ycbJ (Uncharacterized protein YcbJ) in Escherichia coli [P0AB03]

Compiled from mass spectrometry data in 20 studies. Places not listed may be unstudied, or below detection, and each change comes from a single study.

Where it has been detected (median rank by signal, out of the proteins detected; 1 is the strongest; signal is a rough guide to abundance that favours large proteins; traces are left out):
- cultured cells — rank 1200 of 2200 (15 studies, middle half 1000 to 1400)
- cultured cells (Escherichia coli with Escherichia phage hildybeyeler) — rank 1300 of 2400 (1 study)
- biofilm — rank 1300 of 2400 (1 study)

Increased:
- early stationary phase vs exponential phase — Escherichia coli K-12 DH5α cells grown in M9LB medium — 2.8× (n=3)

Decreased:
- aerobic vs anaerobic growth, wild type — uropathogenic Escherichia coli CFT073 cells grown in MOPS glucose minimal medium — 8.2× (n=3)
- aerobic vs anaerobic growth, wild type — Escherichia coli K-12 MG1655 cells grown in MOPS glucose minimal medium — 8.2× (n=3)
- 90 min outgrowth vs stationary phase (0 min) — Escherichia coli K-12 cells growing in LB — 4.1× (n=2)
- 2,2'-dipyridyl (iron chelation) vs no chelator, in tusA deletion — Escherichia coli BW25113 cells grown anaerobically in LB with nitrate — 2.7× (n=3)
- corramycin (0.125x MIC) vs DMSO — Escherichia coli ATCC 25922 cells grown in LB to early stationary phase — 1.7× (n=4)